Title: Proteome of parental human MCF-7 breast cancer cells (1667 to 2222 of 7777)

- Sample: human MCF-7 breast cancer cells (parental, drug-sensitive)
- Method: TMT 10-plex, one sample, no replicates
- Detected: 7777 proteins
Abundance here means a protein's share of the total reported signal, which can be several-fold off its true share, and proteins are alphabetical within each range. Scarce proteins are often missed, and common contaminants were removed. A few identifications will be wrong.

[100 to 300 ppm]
- Ribosomal_L2_C domain-containing protein (A0A669KAX9)
- Palmitoyl-protein thioesterase ABHD10, mitochondrial (ABHD10)
- Lysophosphatidylserine lipase ABHD12 (ABHD12)
- Activator of basal transcription 1 (ABT1)
- Cytoplasmic aconitate hydratase (ACO1)
- Acyl-coenzyme A thioesterase 13 (ACOT13)
- Malonate--CoA ligase ACSF3, mitochondrial (ACSF3)
- Long-chain-fatty-acid--CoA ligase 1 (ACSL1)
- Alpha-centractin (ACTR1A)
- Adenosine kinase (ADK)
- Proteasomal ubiquitin receptor ADRM1 (ADRM1)
- Afadin (AFDN)
- Glycogen debranching enzyme (AGL)
- 1-acyl-sn-glycerol-3-phosphate acyltransferase gamma (AGPAT3)
- S-adenosylhomocysteine hydrolase-like protein 1 (AHCYL1)
- Aminoacyl tRNA synthase complex-interacting multifunctional protein 2 (AIMP2)
- AH receptor-interacting protein (AIP)
- A-kinase anchor protein 12 (AKAP12)
- A-kinase anchor protein 8 (AKAP8)
- A-kinase anchor protein 8-like (AKAP8L)
- Aldo-keto reductase family 1 member A1 (AKR1A1)
- Rabankyrin-5 (ANKFY1)
- Anillin (ANLN)
- Anoctamin-10 (ANO10)
- Acidic leucine-rich nuclear phosphoprotein 32 family member B (ANP32B)
- Acidic leucine-rich nuclear phosphoprotein 32 family member E (ANP32E)
- AP-1 complex subunit mu-1 (AP1M1)
- AP-2 complex subunit alpha-2 (AP2A2)
- ADP-ribosylation factor 4 (ARF4)
- ADP-ribosylation factor 6 (ARF6)
- Arfaptin-1 (ARFIP1)
- Arginine and glutamate-rich protein 1 (ARGLU1)
- Rho guanine nucleotide exchange factor 1 (ARHGEF1)
- AT-rich interactive domain-containing protein 2 (ARID2)
- ADP-ribosylation factor-like protein 8A (ARL8A)
- Armadillo repeat-containing protein 10 (ARMC10)
- Actin-related protein 2/3 complex subunit 1B (ARPC1B)
- Probable bifunctional dTTP/UTP pyrophosphatase/methyltransferase protein (ASMTL)
- Asparagine synthetase [glutamine-hydrolyzing] (ASNS)
- Sodium/potassium-transporting ATPase subunit beta-1 (ATP1B1)
- Calcium-transporting ATPase type 2C member 1 (ATP2C1)
- ATP synthase F(1) complex subunit delta, mitochondrial (ATP5F1D)
- ATPase inhibitor, mitochondrial (ATP5IF1)
- ATP5MF-PTCD1 readthrough (ATP5MF-PTCD1)
- V-type proton ATPase subunit (ATP6V0D1)
- V-type proton ATPase catalytic subunit A (ATP6V1A)
- Probable phospholipid-transporting ATPase IIA (ATP9A)
- Lipid droplet-regulating VLDL assembly factor AUP1 (AUP1)
- BAG family molecular chaperone regulator 2 (BAG2)
- Basal cell adhesion molecule (BCAM)
- Biliverdin reductase A (BLVRA)
- Vesicle transport protein SEC20 (BNIP1)
- Biorientation of chromosomes in cell division protein 1-like 1 (BOD1L1)
- 3'(2'),5'-bisphosphate nucleotidase 1 (BPNT1)
- Golgi-resident adenosine 3',5'-bisphosphate 3'-phosphatase (BPNT2)
- BRI3-binding protein (BRI3BP)
- Fanconi anemia group J protein (BRIP1)
- Bromodomain and WD repeat-containing protein 1 (BRWD1)
- Protein BUD31 homolog (BUD31)
- Bystin (BYSL)
- Uncharacterized protein C11orf98 (C11orf98)
- Soluble calcium-activated nucleotidase 1 (CANT1)
- Calpain small subunit 1 (CAPNS1)
- Peripheral plasma membrane protein CASK (CASK)
- Cystathionine beta-synthase (CBS)
- Chromobox protein homolog 8 (CBX8)
- Cyclin-T1 (CCNT1)
- Platelet glycoprotein 4 (CD36)
- CD59 glycoprotein (CD59)
- CD63 antigen (CD63)
- Cell division cycle 27, isoform CRA_c (CDC27)
- Pre-mRNA-processing factor 17 (CDC40)
- Cyclin-dependent kinase 12 (CDK12)
- Chromodomain Y-like protein (CDYL)
- Major centromere autoantigen B (CENPB)
- Centrin-2 (CETN2)
- Chromosome alignment-maintaining phosphoprotein 1 (CHAMP1)
- Chromodomain-helicase-DNA-binding protein 3 (CHD3)
- Chromodomain-helicase-DNA-binding protein 6 (CHD6)
- Charged multivesicular body protein 1a (CHMP1A)
- Charged multivesicular body protein 4b (CHMP4B)
- Cysteine and histidine-rich domain-containing protein 1 (CHORDC1)
- CDGSH iron-sulfur domain-containing protein 1 (CISD1)
- CLIP-associating protein 1 (CLASP1)
- CLIP-associating protein 2 (CLASP2)
- Chloride intracellular channel protein 4 (CLIC4)
- Lipid scramblase CLPTM1L (CLPTM1L)
- Clusterin (CLU)
- N-acylneuraminate cytidylyltransferase (CMAS)
- Cap-specific mRNA (nucleoside-2'-O-)-methyltransferase 1 (CMTR1)
- Metal transporter CNNM4 (CNNM4)
- Cytochrome c oxidase assembly factor 3 homolog, mitochondrial (COA3)
- Component of oligomeric Golgi complex 4 (COG4)
- Coactosin-like protein (COTL1)
- Cytochrome c oxidase subunit 7A2, mitochondrial (COX7A2)
- Carboxypeptidase D (CPD)
- Copine-1 (CPNE1)
- Cleavage and polyadenylation specificity factor subunit 2 (CPSF2)
- Cleavage and polyadenylation specificity factor subunit 3 (CPSF3)
- Casein kinase I isoform alpha (CSNK1A1)
- Casein kinase II subunit alpha' (CSNK2A2)
- Casein kinase II subunit beta (CSNK2B)
- Cysteine and glycine-rich protein 1 (CSRP1)
- Cleavage stimulation factor subunit 1 (CSTF1)
- C-terminal-binding protein 2 (CTBP2)
- CTP synthase 1 (CTPS1)
- Cathepsin B (CTSB)
- Pre-mRNA-splicing factor CWC22 homolog (CWC22)
- Disheveled-associated activator of morphogenesis 1 (DAAM1)
- Dystroglycan 1 (DAG1)
- DAZ-associated protein 1 (DAZAP1)
- Acyl-CoA-binding protein (DBI)
- Drebrin-like protein (DBNL)
- Lipoamide acyltransferase component of branched-chain alpha-keto acid dehydrogenase complex, mitochondrial (DBT)
- DDB1- and CUL4-associated factor 1 (DCAF1)
- DDB1- and CUL4-associated factor 13 (DCAF13)
- Dynactin subunit 3 (DCTN3)
- DNA damage-binding protein 2 (DDB2)
- Epithelial discoidin domain-containing receptor 1 (DDR1)
- Probable ATP-dependent RNA helicase DDX10 (DDX10)
- Probable ATP-dependent RNA helicase DDX20 (DDX20)
- ATP-dependent RNA helicase DDX39A (DDX39A)
- ATP-dependent RNA helicase DDX51 (DDX51)
- Peroxisomal 2,4-dienoyl-CoA reductase [(3E)-enoyl-CoA-producing] (DECR2)
- Delta(24)-sterol reductase (DHCR24)
- Dihydroorotate dehydrogenase (quinone), mitochondrial (DHODH)
- Dehydrogenase/reductase SDR family member 7B (DHRS7B)
- Probable ATP-dependent RNA helicase DHX37 (DHX37)
- Disco-interacting protein 2 homolog B (DIP2B)
- Exosome complex exonuclease RRP44 (DIS3)
- Disks large homolog 1 (DLG1)
- DNA methyltransferase 1-associated protein 1 (DMAP1)
- Dynein axonemal assembly factor 5 (DNAAF5)
- DnaJ homolog subfamily C member 2 (DNAJC2)
- DnaJ homolog subfamily C member 9 (DNAJC9)
- Deoxynucleotidyltransferase terminal-interacting protein 1 (DNTTIP1)
- Dedicator of cytokinesis protein 7 (DOCK7)
- Developmentally-regulated GTP-binding protein 1 (DRG1)
- Desmoglein-2 (DSG2)
- Thymidylate kinase (DTYMK)
- Deoxyuridine 5'-triphosphate nucleotidohydrolase, mitochondrial (DUT)
- Cytoplasmic dynein 1 light intermediate chain 1 (DYNC1LI1)
- Nondiscriminating glutamyl-tRNA synthetase EARS2, mitochondrial (EARS2)
- EH domain-containing protein 4 (EHD4)
- Translation initiation factor eIF2B subunit alpha (EIF2B1)
- Eukaryotic translation initiation factor 3 subunit K (EIF3K)
- Eukaryotic translation initiation factor 4 gamma 3 (EIF4G3)
- Eukaryotic translation initiation factor 6 (EIF6)
- Elongin-A (ELOA)
- Elongin-B (ELOB)
- Elongator complex protein 1 (ELP1)
- ER membrane protein complex subunit 3 (EMC3)
- ER membrane protein complex subunit 8 (EMC8)
- Ribosomal RNA small subunit methyltransferase NEP1 (EMG1)
- Echinoderm microtubule-associated protein-like 4 (EML4)
- Alpha-endosulfine (ENSA)
- Band 4.1-like protein 5 (EPB41L5)
- Ephrin type-A receptor 2 (EPHA2)
- Epidermal growth factor receptor substrate 15-like 1 (EPS15L1)
- Epidermal growth factor receptor kinase substrate 8-like protein 2 (EPS8L2)
- Endoplasmic reticulum-Golgi intermediate compartment protein 3 (ERGIC3)
- Endoplasmic reticulum lectin 1 (ERLEC1)
- Erlin-1 (ERLIN1)
- S-formylglutathione hydrolase (ESD)
- Epithelial splicing regulatory protein 1 (ESRP1)
- Epithelial splicing regulatory protein 2 (ESRP2)
- Exocyst complex component 4 (EXOC4)
- Exocyst complex component 5 (EXOC5)
- Exocyst complex component 8 (EXOC8)
- Fatty acid-binding protein 5 (FABP5)
- Protein FAM83H (FAM83H)
- Protein FAM98A (FAM98A)
- Fatty acyl-CoA reductase 1 (FAR1)
- Phenylalanine--tRNA ligase (FARSA)
- FAST kinase domain-containing protein 2, mitochondrial (FASTKD2)
- Ferrochelatase, mitochondrial (FECH)
- Peptidyl-prolyl cis-trans isomerase FKBP10 (FKBP10)
- FK506-binding protein 15 (FKBP15)
- Peptidyl-prolyl cis-trans isomerase FKBP2 (FKBP2)
- Fragile X messenger ribonucleoprotein 1 (FMR1)
- Fibronectin type-III domain-containing protein 3A (FNDC3A)
- Plasma alpha-L-fucosidase (FUCA2)
- Cyclin-G-associated kinase (GAK)
- Polypeptide N-acetylgalactosaminyltransferase 3 (GALNT3)
- H/ACA ribonucleoprotein complex subunit 1 (GAR1)
- Golgi-specific brefeldin A-resistance guanine nucleotide exchange factor 1 (GBF1)
- Ribosome-releasing factor 2, mitochondrial (GFM2)
- Ganglioside GM2 activator (GM2A)
- N-acetylglucosamine-6-sulfatase (GNS)
- Protein GOLM2 (GOLM2)
- Golgi reassembly-stacking protein 2 (GORASP2)
- Aspartate aminotransferase, cytoplasmic (GOT1)
- Gephyrin (GPHN)
- Alanine aminotransferase 2 (GPT2)
- GRIP1-associated protein 1 (GRIPAP1)
- Progranulin (GRN)
- Glutamate-rich WD repeat-containing protein 1 (GRWD1)
- Genetic suppressor element 1 (GSE1)
- Glutathione synthetase (GSS)
- Glutathione S-transferase P (GSTP1)
- General transcription factor 3C polypeptide 5 (GTF3C5)
- Putative GTP-binding protein 6 (GTPBP6)
- Histone H2A type 3 (H2AC25)
- 2-hydroxyacyl-CoA lyase 1 (HACL1)
- Holocytochrome c-type synthase (HCCS)
- HEAT repeat-containing protein 6 (HEATR6)
- Heme-binding protein 1 (HEBP1)
- Lymphoid-specific helicase (HELLS)
- 3'-5' exoribonuclease HELZ2 (HELZ2)
- E3 ubiquitin-protein ligase HERC2 (HERC2)
- Heterogeneous nuclear ribonucleoprotein L-like (HNRNPLL)
- Hippocalcin-like protein 1 (HPCAL1)
- 4-hydroxyphenylpyruvate dioxygenase-like protein (HPDL)
- Hypoxanthine-guanine phosphoribosyltransferase (HPRT1)
- Immunoglobulin superfamily member 3 (IGSF3)
- 2-hydroxyacyl-CoA lyase 2 (ILVBL)
- Phosphatidylinositol 3,4,5-trisphosphate 5-phosphatase 2 (INPPL1)
- Integrator complex subunit 3 (INTS3)
- Integrator complex subunit 4 (INTS4)
- Integrator complex subunit 6 (INTS6)
- Importin-9 (IPO9)
- Ras GTPase-activating-like protein IQGAP3 (IQGAP3)
- Iron-sulfur cluster assembly enzyme ISCU (ISCU)
- Ubiquitin-like protein ISG15 (ISG15)
- Integrin alpha-2 (ITGA2)
- Protein IWS1 homolog (IWS1)
- [Histone H3]-trimethyl-L-lysine(4) demethylase (KDM5B)
- Kinesin-like protein KIF11 (KIF11)
- Kinesin-like protein KIF22 (KIF22)
- Kinesin-like protein (KIF2A)
- Kinesin-like protein KIFC1 (KIFC1)
- Lysine-rich nucleolar protein 1 (KNOP1)
- Importin subunit alpha-3 (KPNA4)
- LINE-1 retrotransposable element ORF1 protein (L1RE1)
- Laminin subunit beta-1 (LAMB1)
- Laminin subunit gamma-1 (LAMC1)
- Lysosome-associated membrane glycoprotein 1 (LAMP1)
- La-related protein 4 (LARP4)
- Leucine--tRNA ligase, mitochondrial (LARS2)
- LIM and SH3 domain protein 1 (LASP1)
- Inner nuclear membrane protein Man1 (LEMD3)
- RNA polymerase-associated protein LEO1 (LEO1)
- Leucyl-cystinyl aminopeptidase (LNPEP)
- Leucine-rich repeat flightless-interacting protein 1 (LRRFIP1)
- ADP-ribose glycohydrolase MACROD1 (MACROD1)
- Dolichyl-diphosphooligosaccharide--protein glycosyltransferase subunit MAGT1 (MAGT1)
- m-AAA protease-interacting protein 1, mitochondrial (MAIP1)
- Endoplasmic reticulum mannosyl-oligosaccharide 1,2-alpha-mannosidase (MAN1B1)
- Lysosomal alpha-mannosidase (MAN2B1)
- Ensconsin (MAP7)
- Mitogen-activated protein kinase 1 (MAPK1)
- Myristoylated alanine-rich C-kinase substrate (MARCKS)
- Non-specific serine/threonine protein kinase (MARK2)
- Malignant T-cell-amplified sequence 1 (MCTS1)
- Mediator of RNA polymerase II transcription subunit 12 (MED12)
- Mediator of RNA polymerase II transcription subunit 14 (MED14)
- Methionine aminopeptidase 1 (METAP1)
- Mitofusin-2 (MFN2)
- Mitochondrial genome maintenance exonuclease 1 (MGME1)
- Coiled-coil domain-containing protein 58 (MIX23)
- DNA mismatch repair protein Mlh1 (MLH1)
- Malonyl-CoA decarboxylase, mitochondrial (MLYCD)
- Multiple myeloma tumor-associated protein 2 (MMTAG2)
- Mortality factor 4-like protein 2 (MORF4L2)
- Myosin phosphatase Rho-interacting protein (MPRIP)
- Double-strand break repair protein MRE11 (MRE11)
- Large ribosomal subunit protein uL13m (MRPL13)
- Large ribosomal subunit protein bL17m (MRPL17)
- Large ribosomal subunit protein uL22m (MRPL22)
- Large ribosomal subunit protein uL3m (MRPL3)
- Large ribosomal subunit protein mL40 (MRPL40)
- Large ribosomal subunit protein mL43 (MRPL43)
- Large ribosomal subunit protein uL29m (MRPL47)
- Large ribosomal subunit protein mL48 (MRPL48)
- Large ribosomal subunit protein mL63 (MRPL57)
- Peptidyl-tRNA hydrolase ICT1, mitochondrial (MRPL58)
- Large ribosomal subunit protein bL9m (MRPL9)
- Small ribosomal subunit protein uS15m (MRPS15)
- Small ribosomal subunit protein uS2m (MRPS2)
- Small ribosomal subunit protein mS26 (MRPS26)
- Large ribosomal subunit protein mL65 (MRPS30)
- Small ribosomal subunit protein mS31 (MRPS31)
- 28S ribosomal protein S34, mitochondrial (MRPS34)
- Small ribosomal subunit protein bS6m (MRPS6)
- Transcription termination factor 3, mitochondrial (MTERF3)
- 5-taurinomethyluridine-[tRNA] synthase subunit MTO1, mitochondrial (MTO1)
- Serine/threonine-protein kinase mTOR (MTOR)
- Metaxin-1 (MTX1)
- Metaxin-2 (MTX2)
- Mucin-5B (MUC5B)
- Major vault protein (MVP)
- Unconventional myosin-Vb (MYO5B)
- N-alpha-acetyltransferase 25, NatB auxiliary subunit (NAA25)
- N-alpha-acetyltransferase 50 (NAA50)
- Nucleosome assembly protein 1-like 4 (NAP1L4)
- Asparaginyl-tRNA synthetase (NARS2)
- NAD(P)H-hydrate epimerase (NAXE)
- Neutral cholesterol ester hydrolase 1 (NCEH1)
- BOS complex subunit NCLN (NCLN)
- Nuclear receptor coactivator 5 (NCOA5)
- Nuclear receptor corepressor 1 (NCOR1)
- Nuclear receptor corepressor 2 (NCOR2)
- NADH dehydrogenase [ubiquinone] 1 alpha subcomplex subunit 13 (NDUFA13)
- NADH dehydrogenase [ubiquinone] 1 alpha subcomplex subunit 2 (NDUFA2)
- NADH dehydrogenase [ubiquinone] 1 alpha subcomplex subunit 5 (NDUFA5)
- NADH dehydrogenase [ubiquinone] 1 alpha subcomplex subunit 7 (NDUFA7)
- NADH dehydrogenase [ubiquinone] 1 alpha subcomplex assembly factor 4 (NDUFAF4)
- NADH dehydrogenase [ubiquinone] 1 beta subcomplex subunit 5, mitochondrial (NDUFB5)
- Nectin-2 (NECTIN2)
- Nuclear export mediator factor NEMF (NEMF)
- Neudesin (NENF)
- Cysteine desulfurase (NFS1)
- Glycylpeptide N-tetradecanoyltransferase 1 (NMT1)
- Nucleolar complex protein 4 homolog (NOC4L)
- U3 small nucleolar RNA-associated protein NOL7 (NOL7)
- Nucleolar protein 9 (NOP9)
- Probable aminopeptidase NPEPL1 (NPEPL1)
- Nardilysin (NRDC)
- Ribosome biogenesis protein NSA2 homolog (NSA2)
- Histone-lysine N-methyltransferase, H3 lysine-36 specific (NSD1)
- NSFL1 cofactor p47 (NSFL1C)
- 28S rRNA (cytosine-C(5))-methyltransferase (NSUN5)
- 5'-nucleotidase domain-containing protein 1 (NT5DC1)
- Nuclear ubiquitous casein and cyclin-dependent kinase substrate 1 (NUCKS1)
- ADP-sugar pyrophosphatase (NUDT5)
- FMR1-interacting protein NUFIP2 (NUFIP2)
- Nuclear pore complex protein Nup50 (NUP50)
- Nuclear pore complex protein Nup85 (NUP85)
- Nucleolar and spindle-associated protein 1 (NUSAP1)
- Nuclear valosin-containing protein-like (NVL)
- 2'-5' oligoadenylate synthase (OAS3)
- OCIA domain-containing protein 1 (OCIAD1)
- Oxysterol-binding protein 1 (OSBP)
- Protein kinase C and casein kinase substrate in neurons protein 2 (PACSIN2)
- Protein kinase C and casein kinase substrate in neurons protein 3 (PACSIN3)
- Platelet-activating factor acetylhydrolase IB subunit beta (PAFAH1B1)
- Protein PALS2 (PALS2)
- Poly(A)-specific ribonuclease PARN (PARN)
- Protein mono-ADP-ribosyltransferase PARP14 (PARP14)
- Pre-B-cell leukemia transcription factor-interacting protein 1 (PBXIP1)
- Propionyl-CoA carboxylase beta chain, mitochondrial (PCCB)
- Pre-mRNA cleavage complex 2 protein Pcf11 (PCF11)
- Choline-phosphate cytidylyltransferase A (PCYT1A)
- Programmed cell death protein 4 (PDCD4)
- PDZ and LIM domain protein 7 (PDLIM7)
- Proline-, glutamic acid- and leucine-rich protein 1 (PELP1)
- Peroxisomal membrane protein 11B (PEX11B)
- Prefoldin subunit 6 (PFDN6)
- Membrane-associated progesterone receptor component 2 (PGRMC2)
- Polyhomeotic-like protein 3 (PHC3)
- PHD finger-like domain-containing protein 5A (PHF5A)
- Phosphatidylinositol 4-kinase alpha (PI4KA)
- Piezo-type mechanosensitive ion channel component 1 (PIEZO1)
- Phosphatidylinositol 5-phosphate 4-kinase type-2 gamma (PIP4K2C)
- Phosphatidylinositol transfer protein beta isoform (PITPNB)
- Phospholipase A-2-activating protein (PLAA)
- 1-phosphatidylinositol 4,5-bisphosphate phosphodiesterase beta-3 (PLCB3)
- 1-phosphatidylinositol 4,5-bisphosphate phosphodiesterase gamma-1 (PLCG1)
- Serine/threonine-protein kinase PLK1 (PLK1)
- Plastin-1 (PLS1)
- Plastin-3 (PLS3)
- Protein PML (PML)
- Phosphomannomutase 2 (PMM2)
- Bifunctional polynucleotide phosphatase/kinase (PNKP)
- Pyridoxal 5'-phosphate synthase (PNPO)
- Protein O-glucosyltransferase 1 (POGLUT1)
- DNA polymerase (POLD1)
- Polymerase delta-interacting protein 3 (POLDIP3)
- DNA polymerase epsilon catalytic subunit A (POLE)
- DNA polymerase subunit gamma-1 (POLG)
- DNA-directed RNA polymerase I subunit RPA2 (POLR1B)
- DNA-directed RNA polymerases I, II, and III subunit RPABC1 (POLR2E)
- DNA-directed RNA polymerase III subunit RPC1 (POLR3A)
- DNA-directed RNA polymerase, mitochondrial (POLRMT)
- Suppressor of SWI4 1 homolog (PPAN)
- Amidophosphoribosyltransferase (PPAT)
- Periphilin-1 (PPHLN1)
- Peptidyl-prolyl cis-trans isomerase D (PPID)
- Protein phosphatase 1D (PPM1D)
- Protein phosphatase methylesterase 1 (PPME1)
- Protein phosphatase 1 regulatory subunit 7 (PPP1R7)
- Serine/threonine-protein phosphatase 2A 56 kDa regulatory subunit delta isoform (PPP2R5D)
- Protein phosphatase 3 catalytic subunit alpha (PPP3CA)
- Serine/threonine-protein phosphatase 6 regulatory subunit 3 (PPP6R3)
- Guanine nucleotide-exchange factor SEC12 (PREB)
- Phosphatidylinositol 3,4,5-trisphosphate-dependent Rac exchanger 1 protein (PREX1)
- 5'-AMP-activated protein kinase catalytic subunit alpha-1 (PRKAA1)
- cAMP-dependent protein kinase catalytic subunit alpha (PRKACA)
- Protein kinase C alpha type (PRKCA)
- Protein PRRC2B (PRRC2B)
- Proteasome subunit beta type-3 (PSMB3)
- Proteasome activator complex subunit 4 (PSME4)
- Prostaglandin F2 receptor negative regulator (PTGFRN)
- Focal adhesion kinase 1 (PTK2)
- Inactive tyrosine-protein kinase 7 (PTK7)
- Parathymosin (PTMS)
- Protein tyrosine phosphatase type IVA 1 (PTP4A1)
- Transcriptional regulator protein Pur-beta (PURB)
- Pseudouridylate synthase 7 homolog (PUS7)
- Rab3 GTPase-activating protein non-catalytic subunit (RAB3GAP2)
- Rab-like protein 3 (RABL3)
- E3 ubiquitin-protein ligase RAD18 (RAD18)
- Retinoic acid-induced protein 1 (RAI1)
- Ankycorbin (RAI14)
- Probable arginine--tRNA ligase, mitochondrial (RARS2)
- Retinoblastoma-associated protein (RB1)
- Histone-binding protein RBBP4 (RBBP4)
- RNA-binding protein 26 (RBM26)
- RNA-binding protein 47 (RBM47)
- Reticulocalbin-1 (RCN1)
- ATP-dependent DNA helicase Q5 (RECQL5)
- Replication factor C subunit 2 (RFC2)
- Replication factor C subunit 5 (RFC5)
- GTP-binding protein Rheb (RHEB)
- mRNA cap guanine-N(7) methyltransferase (RNMT)
- RNA polymerase II-associated protein 3 (RPAP3)
- 60S ribosomal protein L29 (RPL29)
- Large ribosomal subunit protein eL37 (RPL37)
- Ribosomal protein uL30-like (RPL7L1)
- Regulation of nuclear pre-mRNA domain-containing protein 1B (RPRD1B)
- 40S ribosomal protein S15a (RPS15A)
- Ribosomal protein S6 kinase alpha-1 (RPS6KA1)
- Ribosomal protein S6 kinase beta-1 (RPS6KB1)
- Ribonucleoside-diphosphate reductase subunit M2 (RRM2)
- RRP15-like protein (RRP15)
- Ribosomal RNA-processing protein 8 (RRP8)
- RNA polymerase-associated protein RTF1 homolog (RTF1)
- RUN and FYVE domain-containing protein 1 (RUFY1)
- Protein S100-A14 (S100A14)
- Protein S100-A9 (S100A9)
- Deoxynucleoside triphosphate triphosphohydrolase SAMHD1 (SAMHD1)
- Small COPII coat GTPase SAR1A (SAR1A)
- Splicing factor, arginine/serine-rich 19 (SCAF1)
- Protein SCAF11 (SCAF11)
- Protein SCO1 homolog, mitochondrial (SCO1)
- Secernin-1 (SCRN1)
- Signal peptidase complex catalytic subunit SEC11 (SEC11A)
- SEC23-interacting protein (SEC23IP)
- Protein transport protein Sec24D (SEC24D)
- Protein transport protein Sec61 subunit beta (SEC61B)
- Semaphorin-4C (SEMA4C)
- Leukocyte elastase inhibitor (SERPINB1)
- Actin-histidine N-methyltransferase (SETD3)
- Splicing factor 3A subunit 2 (SF3A2)
- Splicing factor 3B subunit 4 (SF3B4)
- Endophilin-B2 (SH3GLB2)
- Superkiller complex protein 2 (SKIC2)
- Mitochondrial thiamine pyrophosphate carrier (SLC25A19)
- Mitochondrial glutamate carrier 1 (SLC25A22)
- Mitochondrial adenyl nucleotide antiporter SLC25A25 (SLC25A25)
- Long-chain fatty acid transport protein 2 (SLC27A2)
- STE20-like serine/threonine-protein kinase (SLK)
- Sarcolemmal membrane-associated protein (SLMAP)
- SWI/SNF-related matrix-associated actin-dependent regulator of chromatin subfamily B member 1 (SMARCB1)
- SWI/SNF complex subunit SMARCC1 (SMARCC1)
- SWI/SNF-related matrix-associated actin-dependent regulator of chromatin subfamily E member 1 (SMARCE1)
- Structural maintenance of chromosomes protein 6 (SMC6)
- Survival of motor neuron-related-splicing factor 30 (SMNDC1)
- U2 small nuclear ribonucleoprotein B'' (SNRPB2)
- Small nuclear ribonucleoprotein Sm D3 (SNRPD3)
- Small nuclear ribonucleoprotein G (SNRPG)
- Beta-2-syntrophin (SNTB2)
- Sorting nexin-1 (SNX1)
- Sorting nexin-27 (SNX27)
- Sorting nexin-5 (SNX5)
- Sorbitol dehydrogenase (SORD)
- Sortilin (SORT1)
- SPATS2-like protein (SPATS2L)
- Paraplegin (SPG7)
- Kunitz-type protease inhibitor 1 (SPINT1)
- SPRY domain-containing protein 4 (SPRYD4)
- Squalene monooxygenase (SQLE)
- S1 RNA-binding domain-containing protein 1 (SRBD1)
- Helicase SRCAP (SRCAP)
- Spermidine synthase (SRM)
- SRSF protein kinase 1 (SRPK1)
- Serine/arginine-rich splicing factor 10 (SRSF10)
- Signal sequence receptor subunit gamma (SSR3)
- Double-stranded RNA-binding protein Staufen homolog 2 (STAU2)
- Serine/threonine-protein kinase 10 (STK10)
- Serine/threonine-protein kinase 26 (STK26)
- Stomatin (STOM)
- Syntaxin-16 (STX16)
- Syntaxin-4 (STX4)
- Syntaxin-5 (STX5)
- SURP and G-patch domain-containing protein 1 (SUGP1)
- Protein SGT1 homolog (SUGT1)
- Extracellular sulfatase Sulf-2 (SULF2)
- SUN domain-containing protein 1 (SUN1)
- Tumor-associated calcium signal transducer 2 (TACSTD2)
- TBC1 domain family member 9B (TBC1D9B)
- Ribosome quality control complex subunit TCF25 (TCF25)
- Tudor and KH domain-containing protein (TDRKH)
- Dimethyladenosine transferase 2, mitochondrial (TFB2M)
- Tuftelin-interacting protein 11 (TFIP11)
- Protein-glutamine gamma-glutamyltransferase 2 (TGM2)
- THO complex subunit 3 (THOC3)
- THO complex subunit 5 (THOC5)
- THUMP domain-containing protein 1 (THUMPD1)
- Mitochondrial import inner membrane translocase subunit Tim23 (TIMM23)
- Triokinase/FMN cyclase (TKFC)
- Transmembrane 9 superfamily member 2 (TM9SF2)
- Transmembrane 9 superfamily member (TM9SF4)
- Translation machinery-associated protein 16 (TMA16)
- Transmembrane emp24 domain-containing protein 3 (TMED3)
- Voltage-gated monoatomic cation channel TMEM109 (TMEM109)
- Transmembrane protein 205 (TMEM205)
- 182 kDa tankyrase-1-binding protein (TNKS1BP1)
- Mitochondrial import receptor subunit TOM22 homolog (TOMM22)
- Mitochondrial import receptor subunit TOM34 (TOMM34)
- Tripeptidyl-peptidase 2 (TPP2)
- Transcription intermediary factor 1-alpha (TRIM24)
- Pseudouridylate synthase TRUB1 (TRUB1)
- Tumor susceptibility gene 101 protein (TSG101)
- Translin (TSN)
- Translin-associated protein X (TSNAX)
- Pre-rRNA-processing protein TSR1 homolog (TSR1)
- Tetratricopeptide repeat protein 1 (TTC1)
- Tubulin--tyrosine ligase-like protein 12 (TTLL12)
- Tubulin beta-3 chain (TUBB3)
- Thioredoxin domain-containing protein 12 (TXNDC12)
- Thioredoxin-like protein 1 (TXNL1)
- Uveal autoantigen with coiled-coil domains and ankyrin repeats (UACA)
- Ubiquitin-conjugating enzyme E2 K (UBE2K)
- Ubiquitin-conjugating enzyme E2 L3 (UBE2L3)
- Ubiquitin-conjugating enzyme E2 N (UBE2N)
- (E3-independent) E2 ubiquitin-conjugating enzyme (UBE2O)
- Ubiquitin conjugation factor E4 B (UBE4B)
- UBX domain-containing protein 4 (UBXN4)
- Ubiquitin carboxyl-terminal hydrolase isozyme L1 (UCHL1)
- Ubiquitin carboxyl-terminal hydrolase isozyme L5 (UCHL5)
- Regulator of nonsense transcripts 2 (UPF2)
- Ubiquitin carboxyl-terminal hydrolase 32 (USP32)
- Ubiquitin carboxyl-terminal hydrolase 36 (USP36)
- U3 small nucleolar RNA-associated protein 18 homolog (UTP18)
- U3 small nucleolar RNA-associated protein 25 homolog (UTP25)
- Valyl-tRNA synthetase (VARS2)
- Vasodilator-stimulated phosphoprotein (VASP)
- Intermembrane lipid transfer protein VPS13C (VPS13C)
- Vacuolar protein sorting-associated protein 26A (VPS26A)
- WD repeat-containing protein 11 (WDR11)
- WD repeat-containing protein 46 (WDR46)
- WD repeat-containing protein 75 (WDR75)
- Protein Wiz (WIZ)
- ATPase WRNIP1 (WRNIP1)
- Exportin-7 (XPO7)
- Exportin-T (XPOT)
- DNA repair protein XRCC1 (XRCC1)
- Tyrosine-protein kinase (YES1)
- Synaptobrevin homolog YKT6 (YKT6)
- YTH domain-containing family protein 2 (YTHDF2)
- Zinc finger CCCH domain-containing protein 13 (ZC3H13)
- Zinc finger CCCH domain-containing protein 15 (ZC3H15)
- Zinc fingers and homeoboxes protein 2 (ZHX2)
- Zinc finger protein 217 (ZNF217)
- Zinc finger ZZ-type and EF-hand domain-containing protein 1 (ZZEF1)